Bacillus subtilis Stage V sporulation protein S (spoVS)

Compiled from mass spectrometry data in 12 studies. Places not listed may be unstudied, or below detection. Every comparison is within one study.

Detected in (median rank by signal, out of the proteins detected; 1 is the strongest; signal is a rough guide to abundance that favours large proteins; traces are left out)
• spores and germinating cells: no. 200 of 1500 (1 study)
• cultured cells: no. 490 of 1600 (8 studies, middle half 400 to 630)
• spores: no. 620 of 1500 (2 studies, 480 to 760)
• pellicle biofilm: no. 870 of 2500 (1 study)

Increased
• 3% ethanol (60 min) vs untreated, in Bacillus subtilis PY79 wild-type cells: 11x (n=3)
• 3% ethanol (60 min) vs untreated, in stressosome deletion strain, in Bacillus subtilis PY79 cells with clean deletion of rsbRA-rsbS and all other stressosome components: 27x (n=3)
• 3% ethanol (60 min) vs untreated, in rsbRA/rsbS stop-codon strain, in Bacillus subtilis PY79 cells with stop codons in rsbRA and rsbS and deletion of other stressosome components: 29x (n=3)
• 30 min at 54 °C vs before heat shock, wild type, in Bacillus subtilis cultures grown in LB medium at 37 °C: 12x (n=3)
• 60 min at 54 °C vs before heat shock, wild type, in Bacillus subtilis cultures grown in LB medium at 37 °C: 23x (n=3)
• transition phase vs late exponential phase, wild type, in Bacillus subtilis 168 cells grown in LB: 2x (n=4)
• transition phase vs late exponential phase, ymcA deletion, in Bacillus subtilis 168 cells grown in LB: 4.4x (n=4)
• transition phase vs late exponential phase, (p)ppGpp0 mutant, in Bacillus subtilis 168 cells grown in LB: 1.6x (n=4)
• transition phase vs late exponential phase, (p)ppGpp0 ymcA double mutant, in Bacillus subtilis 168 cells grown in LB: 1.6x (n=4)
• 20 h vs 8 h of biofilm growth, in pellicle biofilm of Bacillus subtilis NCIB 3610: 2.7x (n=3)
• 32 h vs 8 h of biofilm growth, in pellicle biofilm of Bacillus subtilis NCIB 3610: 3.5x (n=3)

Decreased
• rosA deletion vs wild type, in Bacillus subtilis cells grown in LB to mid-exponential phase: 2.7x (n=3)
• ymcA deletion vs wild type, late exponential phase, in Bacillus subtilis 168 cells grown in LB: 2x (n=4)
• ymcA deletion vs (p)ppGpp0 parent, late exponential phase, in Bacillus subtilis 168 cells grown in LB: 3.4x (n=4)